Title: Protein content of human brain tissue from healthy donors (1 to 234 of 4681)

Post-mortem brain tissue from neurologically healthy donors was analysed by label-free data-independent acquisition proteomics. These donors served as controls for a comparison with frontotemporal lobar degeneration, and the brain region sampled is not specified.

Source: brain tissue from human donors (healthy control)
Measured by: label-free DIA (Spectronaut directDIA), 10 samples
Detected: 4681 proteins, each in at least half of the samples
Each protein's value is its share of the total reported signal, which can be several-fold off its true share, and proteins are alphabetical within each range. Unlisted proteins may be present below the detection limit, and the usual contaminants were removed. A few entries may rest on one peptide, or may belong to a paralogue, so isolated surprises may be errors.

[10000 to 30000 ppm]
ACTB (Actin, cytoplasmic 1) [P60709]
ATP1A3 (Sodium/potassium-transporting ATPase subunit alpha-3) [P13637]
DPYSL2 (Dihydropyrimidinase-related protein 2) [Q16555]
PEBP1 (Phosphatidylethanolamine-binding protein 1) [P30086]
PLP1 (Myelin proteolipid protein) [P60201]
TUBA1B (Tubulin alpha-1B chain) [P68363]
YWHAB (14-3-3 protein beta/alpha) [P31946]

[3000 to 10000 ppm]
ALDOA (Fructose-bisphosphate aldolase A) [P04075]
ATP1B1 (Sodium/potassium-transporting ATPase subunit beta-1) [P05026]
ATP5F1B (ATP synthase F(1) complex subunit beta, mitochondrial) [P06576]
CKB (Creatine kinase B-type) [P12277]
CNP (2',3'-cyclic-nucleotide 3'-phosphodiesterase) [P09543]
DDAH1 (N(G),N(G)-dimethylarginine dimethylaminohydrolase 1) [O94760]
ENO2 (Gamma-enolase) [P09104]
GFAP (Glial fibrillary acidic protein) [P14136]
GNAO1 (Guanine nucleotide-binding protein G(o) subunit alpha) [P09471]
GNAS (Guanine nucleotide-binding protein G(s) subunit alpha isoforms XLas) [Q5JWF2]
GNB1 (Guanine nucleotide-binding protein G(I)/G(S)/G(T) subunit beta-1) [P62873]
GOT1 (Aspartate aminotransferase, cytoplasmic) [P17174]
HBB (Hemoglobin subunit beta) [P68871]
HSPA1A/HSPA1B (Heat shock 70 kDa protein 1A) [P0DMV8]
HSPA2 (Heat shock-related 70 kDa protein 2) [P54652]
HSPA8 (Heat shock cognate 71 kDa protein) [P11142]
LDHB (L-lactate dehydrogenase B chain) [P07195]
MAP1LC3B2/MAP1LC3B (Microtubule-associated protein 1 light chain 3 beta 2) [A6NCE7]
MAPT (Microtubule-associated protein tau) [P10636]
MDH1 (Malate dehydrogenase, cytoplasmic) [P40925]
MDH2 (Malate dehydrogenase, mitochondrial) [P40926]
MOG (Myelin-oligodendrocyte glycoprotein) [Q16653]
PGK1 (Phosphoglycerate kinase 1) [P00558]
PKM (Pyruvate kinase PKM) [P14618]
PLLP (Plasmolipin) [Q9Y342]
PRDX1 (Peroxiredoxin-1) [Q06830]
PRDX5 (Peroxiredoxin-5, mitochondrial) [P30044]
RAC1 (Ras-related C3 botulinum toxin substrate 1) [P63000]
SLC1A3 (Excitatory amino acid transporter 1) [P43003]
SLC25A4 (ADP/ATP translocase 1) [P12235]
STXBP1 (Syntaxin-binding protein 1) [P61764]
SYNGR1 (Synaptogyrin-1) [O43759]
SYP (Synaptophysin) [P08247]
TUBA4A (Tubulin alpha-4A chain) [P68366]
TUBB4B (Tubulin beta-4B chain) [P68371]
TUBB6 (Tubulin beta-6 chain) [Q9BUF5]

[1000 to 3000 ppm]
ACO2 (Aconitate hydratase, mitochondrial) [Q99798]
ACOT7 (Cytosolic acyl coenzyme A thioester hydrolase) [O00154]
ANXA5 (Annexin A5) [P08758]
ANXA6 (Annexin A6) [P08133]
ARHGDIA (Rho GDP-dissociation inhibitor 1) [P52565]
ATP1A1 (Sodium/potassium-transporting ATPase subunit alpha-1) [P05023]
ATP5F1A (ATP synthase F(1) complex subunit alpha, mitochondrial) [P25705]
ATP5MF (ATP synthase F(0) complex subunit f, mitochondrial) [P56134]
ATP5MG (ATP synthase F(0) complex subunit g, mitochondrial) [O75964]
ATP5PO (ATP synthase peripheral stalk subunit OSCP, mitochondrial) [P48047]
ATP6V1B2 (V-type proton ATPase subunit B, brain isoform) [P21281]
CBR1 (Carbonyl reductase [NADPH] 1) [P16152]
CDC42 (Cell division control protein 42 homolog) [P60953]
CFL1 (Cofilin-1) [P23528]
CISD1 (CDGSH iron-sulfur domain-containing protein 1) [Q9NZ45]
CKMT1A (Creatine kinase U-type, mitochondrial) [P12532]
CKMT2 (Creatine kinase S-type, mitochondrial) [P17540]
CS (Citrate synthase, mitochondrial) [O75390]
CYCS (Cytochrome c) [P99999]
GDI1 (Rab GDP dissociation inhibitor alpha) [P31150]
GDI2 (Rab GDP dissociation inhibitor beta) [P50395]
GNB2 (Guanine nucleotide-binding protein G(I)/G(S)/G(T) subunit beta-2) [P62879]
GPI (Glucose-6-phosphate isomerase) [P06744]
GPM6B (Neuronal membrane glycoprotein M6-b) [Q13491]
GSTO1 (Glutathione S-transferase omega-1) [P78417]
H2AC11/H2AC6/H2AC12/… (Histone H2A type 1) [P0C0S8]
H4C1 (Histone H4) [P62805]
HAPLN3 (Hyaluronan and proteoglycan link protein 3) [Q96S86]
HBA1 (Hemoglobin subunit alpha) [P69905]
HK1 (Hexokinase-1) [P19367]
HSP90AA1 (Heat shock protein HSP 90-alpha) [P07900]
HSP90AB1 (Heat shock protein HSP 90-beta) [P08238]
HSPA9 (Stress-70 protein, mitochondrial) [P38646]
HSPE1 (10 kDa heat shock protein, mitochondrial) [P61604]
INA (Alpha-internexin) [Q16352]
KIF20B (Kinesin-like protein KIF20B) [Q96Q89]
LDHA (L-lactate dehydrogenase A chain) [P00338]
MAP1LC3A (Microtubule-associated protein 1 light chain 3 alpha) [Q9H492]
MBP (Myelin basic protein) [P02686]
NDRG2 (Protein NDRG2) [Q9UN36]
NEFL (Neurofilament light polypeptide) [P07196]
NLRP13 (NACHT, LRR and PYD domains-containing protein 13) [Q86W25]
NME2 (Nucleoside diphosphate kinase B) [P22392]
OAS1 (2'-5'-oligoadenylate synthase 1) [P00973]
PGAM1 (Phosphoglycerate mutase 1) [P18669]
PPIA (Peptidyl-prolyl cis-trans isomerase A) [P62937]
PPP3CB (Serine/threonine-protein phosphatase 2B catalytic subunit beta isoform) [P16298]
PRDX2 (Peroxiredoxin-2) [P32119]
PRDX3 (Thioredoxin-dependent peroxide reductase, mitochondrial) [P30048]
PRDX6 (Peroxiredoxin-6) [P30041]
PYGB (Glycogen phosphorylase, brain form) [P11216]
RAB11B (Ras-related protein Rab-11B) [Q15907]
RAB3A (Ras-related protein Rab-3A) [P20336]
RAB5B (Ras-related protein Rab-5B) [P61020]
RAB7A (Ras-related protein Rab-7a) [P51149]
RAN (GTP-binding nuclear protein Ran) [P62826]
RHOA (Transforming protein RhoA) [P61586]
SCAMP5 (Secretory carrier-associated membrane protein 5) [Q8TAC9]
SEPTIN11 (Septin-11) [Q9NVA2]
SEPTIN5 (Septin-5) [Q99719]
SH3GL2 (Endophilin-A1) [Q99962]
SIRPA (Tyrosine-protein phosphatase non-receptor type substrate 1) [P78324]
SLC25A5 (ADP/ATP translocase 2) [P05141]
SLC25A6 (ADP/ATP translocase 3) [P12236]
SOD1 (Superoxide dismutase [Cu-Zn]) [P00441]
SPTAN1 (Spectrin alpha chain, non-erythrocytic 1) [Q13813]
STMN1 (Stathmin) [P16949]
SYNGR3 (Synaptogyrin-3) [O43761]
SYT1 (Synaptotagmin-1) [P21579]
TPI1 (Triosephosphate isomerase) [P60174]
TPPP (Tubulin polymerization-promoting protein) [O94811]
TUBA4B (Tubulin-like protein alpha-4B) [Q9H853]
TUBB (Tubulin beta chain) [P07437]
TUBB2A (Tubulin beta-2A chain) [Q13885]
UBE2N (Ubiquitin-conjugating enzyme E2 N) [P61088]
UBE2V1 (Ubiquitin-conjugating enzyme E2 variant 1) [Q13404]
UCHL1 (Ubiquitin carboxyl-terminal hydrolase isozyme L1) [P09936]
UQCRC1 (Cytochrome b-c1 complex subunit 1, mitochondrial) [P31930]
VCAN (Versican core protein) [P13611]
VIM (Vimentin) [P08670]
YWHAE (14-3-3 protein epsilon) [P62258]
YWHAG (14-3-3 protein gamma) [P61981]
YWHAZ (14-3-3 protein zeta/delta) [P63104]

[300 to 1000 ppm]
ABAT (4-aminobutyrate aminotransferase, mitochondrial) [P80404]
ABHD10 (Palmitoyl-protein thioesterase ABHD10, mitochondrial) [Q9NUJ1]
ACTC1 (Actin, alpha cardiac muscle 1) [P68032]
ACYP2 (Acylphosphatase-2) [P14621]
ADD1 (Alpha-adducin) [P35611]
AJAP1 (Adherens junction-associated protein 1) [Q9UKB5]
AK1 (Adenylate kinase isoenzyme 1) [P00568]
AKR1B1 (Aldo-keto reductase family 1 member B1) [P15121]
ALDH2 (Aldehyde dehydrogenase, mitochondrial) [P05091]
ALDH9A1 (4-trimethylaminobutyraldehyde dehydrogenase) [P49189]
ALDOC (Fructose-bisphosphate aldolase C) [P09972]
AMPH (Amphiphysin) [P49418]
AP2M1 (AP-2 complex subunit mu) [Q96CW1]
AP2S1 (AP-2 complex subunit sigma) [P53680]
APOO (MICOS complex subunit MIC26) [Q9BUR5]
ARF3 (ADP-ribosylation factor 3) [P61204]
ARPC4 (Actin-related protein 2/3 complex subunit 4) [P59998]
ATP1A2 (Sodium/potassium-transporting ATPase subunit alpha-2) [P50993]
ATP2B1 (Plasma membrane calcium-transporting ATPase 1) [P20020]
ATP5F1C (ATP synthase F(1) complex subunit gamma, mitochondrial) [P36542]
ATP5ME (ATP synthase F(0) complex subunit e, mitochondrial) [P56385]
ATP5MK (ATP synthase F(0) complex subunit k, mitochondrial) [Q96IX5]
ATP5PB (ATP synthase peripheral stalk subunit b, mitochondrial) [P24539]
ATP6V1E1 (V-type proton ATPase subunit E 1) [P36543]
BSG (Basigin) [P35613]
CAND1 (Cullin-associated NEDD8-dissociated protein 1) [Q86VP6]
CAPZB (F-actin-capping protein subunit beta) [P47756]
CBR3 (Carbonyl reductase [NADPH] 3) [O75828]
CD47 (Leukocyte surface antigen CD47) [Q08722]
CNDP2 (Cytosolic non-specific dipeptidase) [Q96KP4]
COX4I1 (Cytochrome c oxidase subunit 4 isoform 1, mitochondrial) [P13073]
COX7A2 (Cytochrome c oxidase subunit 7A2, mitochondrial) [P14406]
CPNE5 (Copine-5) [Q9HCH3]
CRYAB (Alpha-crystallin B chain) [P02511]
CYC1 (Cytochrome c1, heme protein, mitochondrial) [P08574]
DLD (Dihydrolipoyl dehydrogenase, mitochondrial) [P09622]
DNM1L (Dynamin-1-like protein) [O00429]
DPP6 (A-type potassium channel modulatory protein DPP6) [P42658]
DPYSL3 (Dihydropyrimidinase-related protein 3) [Q14195]
DPYSL5 (Dihydropyrimidinase-related protein 5) [Q9BPU6]
DSTN (Destrin) [P60981]
EEF1A1 (Elongation factor 1-alpha 1) [P68104]
EEF1G (Elongation factor 1-gamma) [P26641]
ENOPH1 (Enolase-phosphatase E1) [Q9UHY7]
EPB41L3 (Band 4.1-like protein 3) [Q9Y2J2]
ETFB (Electron transfer flavoprotein subunit beta) [P38117]
FSCN1 (Fascin) [Q16658]
GDA (Guanine deaminase) [Q9Y2T3]
GLUL (Glutamine synthetase) [P15104]
GNAI1 (Guanine nucleotide-binding protein G(i) subunit alpha-1) [P63096]
H1-4 (Histone H1.4) [P10412]
H3C15 (Histone H3.2) [Q71DI3]
HAS1 (Hyaluronan synthase 1) [Q92839]
HNRNPA2B1 (Heterogeneous nuclear ribonucleoproteins A2/B1) [P22626]
HNRNPK (Heterogeneous nuclear ribonucleoprotein K) [P61978]
HPRT1 (Hypoxanthine-guanine phosphoribosyltransferase) [P00492]
IDH2 (Isocitrate dehydrogenase [NADP], mitochondrial) [P48735]
IMPA1 (Inositol monophosphatase 1) [P29218]
MAP6 (Microtubule-associated protein 6) [Q96JE9]
MAPK1 (Mitogen-activated protein kinase 1) [P28482]
MAPRE3 (Microtubule-associated protein RP/EB family member 3) [Q9UPY8]
ME3 (NADP-dependent malic enzyme, mitochondrial) [Q16798]
MYOM1 (Myomesin-1) [P52179]
NDUFA4 (Cytochrome c oxidase subunit NDUFA4) [O00483]
NECAP1 (Adaptin ear-binding coat-associated protein 1) [Q8NC96]
NME1 (Nucleoside diphosphate kinase A) [P15531]
NRAS (GTPase NRas) [P01111]
OR1A2 (Olfactory receptor 1A2) [Q9Y585]
PACSIN1 (Protein kinase C and casein kinase substrate in neurons protein 1) [Q9BY11]
PDHA1 (Pyruvate dehydrogenase E1 component subunit alpha, somatic form, mitochondrial) [P08559]
PDXK (Pyridoxal kinase) [O00764]
PHGDH (D-3-phosphoglycerate dehydrogenase) [O43175]
PHYHIP (Phytanoyl-CoA hydroxylase-interacting protein) [Q92561]
PPIAL4E/PPIAL4D/PPIAL4F/… (Peptidyl-prolyl cis-trans isomerase A-like 4E) [A0A075B759]
PPP2CB (Serine/threonine-protein phosphatase 2A catalytic subunit beta isoform) [P62714]
PPP3CA (Protein phosphatase 3 catalytic subunit alpha) [Q08209]
PYGM (Glycogen phosphorylase, muscle form) [P11217]
RAB2A (Ras-related protein Rab-2A) [P61019]
RAB6A (Ras-related protein Rab-6A) [P20340]
RHOB (Rho-related GTP-binding protein RhoB) [P62745]
RIDA (2-iminobutanoate/2-iminopropanoate deaminase) [P52758]
RTN4 (Reticulon-4) [Q9NQC3]
SDHB (Succinate dehydrogenase [ubiquinone] iron-sulfur subunit, mitochondrial) [P21912]
SEPTIN3 (Neuronal-specific septin-3) [Q9UH03]
SFXN1 (Sideroflexin-1) [Q9H9B4]
SLC17A7 (Vesicular glutamate transporter 1) [Q9P2U7]
SLC25A11 (Mitochondrial 2-oxoglutarate/malate carrier protein) [Q02978]
SLC25A22 (Mitochondrial glutamate carrier 1) [Q9H936]
SLC25A3 (Solute carrier family 25 member 3) [Q00325]
SLC30A3 (Probable proton-coupled zinc antiporter SLC30A3) [Q99726]
SLC8A2 (Sodium/calcium exchanger 2) [Q9UPR5]
SNAP25 (Synaptosomal-associated protein 25) [P60880]
SNAP91 (Clathrin coat assembly protein AP180) [O60641]
SNCA (Alpha-synuclein) [P37840]
SNCB (Beta-synuclein) [Q16143]
SOD2 (Superoxide dismutase [Mn], mitochondrial) [P04179]
SPTBN1 (Spectrin beta chain, non-erythrocytic 1) [Q01082]
ST13 (Hsc70-interacting protein) [P50502]
STX1B (Syntaxin-1B) [P61266]
SYN2 (Synapsin-2) [Q92777]
TAGLN3 (Transgelin-3) [Q9UI15]
TALDO1 (Transaldolase) [P37837]
TKT (Transketolase) [P29401]
TPM3 (Tropomyosin alpha-3 chain) [P06753]
TUBB4A (Tubulin beta-4A chain) [P04350]
UBA1 (Ubiquitin-like modifier-activating enzyme 1) [P22314]
YWHAH (14-3-3 protein eta) [Q04917]
YWHAQ (14-3-3 protein theta) [P27348]

Myelin proteins (PLP1, MOG, CNP, plasmolipin) rank near the top, alongside neuronal proteins such as synaptophysin, STXBP1, GNAO1, gamma-enolase and tau, and astrocyte markers such as GFAP and the glutamate transporter SLC1A3. This mix is typical of bulk brain tissue containing both white and grey matter. Haemoglobin beta comes from blood retained in the tissue.